Stard3 StAR-related lipid transfer protein 3 in Mus musculus

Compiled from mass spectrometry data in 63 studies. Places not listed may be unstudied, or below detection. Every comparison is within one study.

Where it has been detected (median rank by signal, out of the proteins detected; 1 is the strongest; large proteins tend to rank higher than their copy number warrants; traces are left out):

* liver-recruited macrophages; no. 1200 of 4600 (1 study)
* cultured microglia; no. 2400 of 7000 (1 study)
* mast cells; no. 2300 of 6600 (1 study)
* naive CD4+ T cells; no. 2000 of 4200 (2 studies)
* activated CD4+ T cells; no. 2300 of 4800 (1 study)
* AML12 cells; no. 2000 of 3700 (1 study)
* osteoclasts; no. 2100 of 3400 (1 study)
* peritoneal macrophages; no. 3000 of 6800 (1 study)
* splenic red pulp macrophages; no. 3000 of 6400 (1 study)
* embryonic fibroblasts; no. 3300 of 7800 (4 studies, 2000 to 5600)
* N9 microglia; no. 3000 of 6300 (1 study)
* microglia; no. 3400 of 7000 (5 studies, 2500 to 4800)
* pancreatic cancer cells; no. 3500 of 7100 (1 study)
* alveolar macrophages; no. 2700 of 4000 (1 study)
* preosteoclasts; no. 3300 of 5600 (1 study)
* RAW264.7 cells; no. 3200 of 5100 (2 studies, 3100 to 3300)
* bone marrow-derived macrophages; no. 3700 of 6400 (4 studies, 2600 to 4000)
* BV-2 cells; no. 4200 of 8100 (1 study)
* lung; no. 3700 of 6100 (2 studies, 3600 to 3900)
* IMG microglial cells; no. 4200 of 7700 (2 studies, 3700 to 4700)
* retina; no. 4100 of 7300 (1 study)
* γδT17 cells; no. 4000 of 6100 (1 study)
* spinal cord macrophages; no. 4700 of 8400 (1 study)
* Hepa 1-6 cells; no. 4500 of 7800 (1 study)
* gonadal white adipocytes; no. 4500 of 7600 (1 study)
* colon epithelium (Mus musculus with Citrobacter rodentium); no. 4300 of 6300 (1 study)
* CD8+ T cells; no. 4800 of 7700 (1 study)
* liver sinusoidal endothelial cells; no. 4500 of 6500 (1 study)
* NIH-3T3 cells; no. 4600 of 6800 (1 study)
* hepatoma cells; no. 5200 of 8600 (1 study)
* kidney glomerulus; no. 5300 of 8800 (1 study)
* dorsal root ganglion; no. 4900 of 7600 (2 studies, 3500 to 6300)
* spinal cord stem cell cultures; no. 5100 of 7700 (1 study)
* podocytes; no. 5100 of 7400 (1 study)
* striatum; no. 5800 of 8800 (1 study)
* liver; no. 5800 of 8600 (2 studies, 5800 to 5900)
* cerebral cortex; no. 5900 of 8600 (1 study)
* visceral adipose tissue; no. 6100 of 8700 (1 study)

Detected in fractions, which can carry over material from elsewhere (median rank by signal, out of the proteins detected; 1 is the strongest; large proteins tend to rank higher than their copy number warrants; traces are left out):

* RAW264.7 cells, phagosomes; no. 330 of 2800 (1 study)

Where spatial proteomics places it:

* plasma membrane (UniProt gives late endosome membrane); cortical neurons

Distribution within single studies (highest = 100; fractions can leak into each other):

* cultured microglia 100, microglia 43, BV-2 cells 29

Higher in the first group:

* CD3/CD28 activation for 48 h vs non-stimulated, empty vector — primary CD4+ T cells from mice transduced with an empty vector — 1.5× (n=4)
* CYLD-deficient vs wild-type, day 3 of reprogramming — mouse embryonic fibroblasts and early iPSC colonies during reprogramming with Yamanaka factors — 2.1× (n=3)
* Neisseria OMVs (50 µg/mL, 24 h) vs PBS — mouse macrophages in culture — 1.6× (n=3)
* poly(I:C) (10 µg/ml, 24 h) vs untrained — macrophages differentiated in culture from mouse Hoxb8 progenitors with M-CSF — 1.8× (n=4)

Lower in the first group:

* activated vs naive — primary B cells from mouse lymph nodes — 2.7× (n=3)
* LPS and IL-4 (24 h) vs naive — CD19+ B cells sorted from lymph nodes of adult C57BL/6 mice — 2.3× (n=3)
* anti-CD40 (40 h) vs naive — B cells purified from lymph nodes of adult C57BL/6 mice — 3.1× (n=3)
* anti-CD40 + IL-4 (40 h) vs naive — B cells purified from lymph nodes of adult C57BL/6 mice — 1.9× (n=3)
* anti-IgM (40 h) vs naive — B cells purified from lymph nodes of adult C57BL/6 mice — 9.9× (n=3)
* anti-IgM + anti-CD40 (40 h) vs naive — B cells purified from lymph nodes of adult C57BL/6 mice — 5.5× (n=3); this study has 2 more such comparisons
* Psmb7 knockout vs ROSA control knockout, both stimulated with LPS — RAW264.7-Dox-Cas9 mouse macrophage cells with Cas9 induced by doxycycline — 1.8× (n=3)
* high-fat diet in low responders vs control diet — subcutaneous white adipose tissue of adult male C57BL/6 mice — 2.1× (n=5)

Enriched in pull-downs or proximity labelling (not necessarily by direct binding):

* FZD4-BioID pull-down vs GFP-BioID pull-down — streptavidin pull-downs of V5-FZD4-BioID from mouse bEnd.3 brain endothelial cells vs streptavidin pull-downs of GFP-BioID from mouse bEnd.3 brain endothelial cells — quantified only in FZD4 bait (n=2)
* LysoTag lysosome IP vs mock IP, wild-type VPS35 — anti-HA pull-downs from immortalized mouse embryonic fibroblasts — 14× (n=6)
* LysoTag lysosome IP vs mock IP, VPS35 D620N — anti-HA pull-downs from immortalized mouse embryonic fibroblasts — 15× (n=6)
* LysoTag lysosome IP vs mock IP — anti-HA pull-downs from homozygous VPS35 D620N knock-in mouse embryonic fibroblasts — 12× (n=6)
* LysoTag (L+) lysosome IP vs control (L-) IP — lysosome immunoprecipitates from liver of adult mice — 37× (n=3)
* TMEM192-3xHA anti-HA LysoIP vs untagged background, cells without human APOE — anti-HA lysosome immunoprecipitates from mouse Neuro-2a neuroblastoma cells — 12× (n=3)
* TMEM192-3xHA anti-HA LysoIP vs untagged background, cells expressing human APOE4 — anti-HA lysosome immunoprecipitates from mouse Neuro-2a neuroblastoma cells — 13× (n=3)

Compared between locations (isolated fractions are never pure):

* MoVes vs large EVs — extracellular vesicles from mouse 4T1 breast cancer cells — 1.7× higher (n=3)
* pDC vs cDC2 — Mus musculus — 4× higher (n=4)

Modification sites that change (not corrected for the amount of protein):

* Y273 phosphotyrosine (Q61542): Fgfr2 lacking exon 18 vs full-length Fgfr2 — mouse NMuMG mammary epithelial cells stably expressing the indicated construct — 2.1× higher (n=3)